**Arabidopsis thaliana At3g23600 (Dienelactone hydrolase domain-containing protein)**

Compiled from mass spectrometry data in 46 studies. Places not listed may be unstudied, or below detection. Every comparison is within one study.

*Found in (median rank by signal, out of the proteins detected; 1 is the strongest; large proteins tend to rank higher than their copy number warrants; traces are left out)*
• leaf epidermis (Arabidopsis thaliana with Fusarium graminearum) — #430 of 3600 (1 study)
• leaf epidermis — #460 of 3700 (1 study)
• whole plant — #630 of 4600 (5 studies, 410 to 1200)
• leaf — #470 of 2300 (14 studies, middle half 430 to 690)
• root — #1000 of 6600 (5 studies, 190 to 2300)
• rosette — #750 of 2500 (3 studies, 630 to 1900)
• seedling — #1000 of 4100 (14 studies, middle half 890 to 1500)
• seedling (Arabidopsis thaliana with Actinacidiphila cocklensis) — #980 of 2400 (1 study)
• seedling (Arabidopsis thaliana with Actinacidiphila bryophytorum) — #1000 of 2400 (1 study)
• seed — #1800 of 4600 (2 studies, 900 to 2800)
• shoot — #2200 of 6000 (3 studies, 1900 to 3100)

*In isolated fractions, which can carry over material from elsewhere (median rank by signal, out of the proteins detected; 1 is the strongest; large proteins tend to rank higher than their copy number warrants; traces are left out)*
• leaf apoplast, apoplastic fluid — #180 of 1800 (1 study)
• leaf apoplast, apoplastic fluid (Arabidopsis thaliana with Albugo laibachii) — #200 of 2000 (1 study)
• leaf apoplast, apoplastic fluid (Arabidopsis thaliana with Albugo candida) — #220 of 2000 (1 study)
• cell suspension culture, soluble fraction — #400 of 6000 (1 study)
• leaf, apoplastic fluid — #270 of 1300 (1 study)
• hypocotyl, cytosol — #820 of 2900 (1 study)

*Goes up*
• nitrogen starvation vs control with nitrogen [Arabidopsis thaliana Col-0 plants]: 2.3-fold (n=4)
• nitrogen starvation vs control with nitrogen, in atg5 knockout [Arabidopsis thaliana plants]: 2.1-fold (n=4)
• nitrogen starvation vs control with nitrogen, in atg7 knockout [Arabidopsis thaliana plants]: 2.2-fold (n=4)
• nitrogen starvation vs control with nitrogen, in atg8 nine-gene mutant [Arabidopsis thaliana plants]: 2.1-fold (n=4)

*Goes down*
• cold (5 °C, 7 days) in the dark vs 20 °C at standard light, both with dexamethasone [leaves of hydroponically grown Arabidopsis thaliana plants carrying dexamethasone-inducible Agrobacterium ipt (DEX:IPT)]: 3.5-fold
• 10 mM KNO3 vs 1 mM KNO3, in nlp7 mutant [roots of 11-day-old Arabidopsis thaliana seedlings]: 1.6-fold (n=4)